**Neurospora crassa NCU08026, 3' exoribonuclease [Q7SAL5]**

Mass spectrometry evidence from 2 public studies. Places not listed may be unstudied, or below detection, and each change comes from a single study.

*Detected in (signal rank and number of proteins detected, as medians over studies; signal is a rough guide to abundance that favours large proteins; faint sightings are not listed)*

- cultured cells; no. 1900 of 3600 (1 study)
- conidia; no. 2100 of 3600 (1 study)
- mycelium; no. 2200 of 3600 (1 study)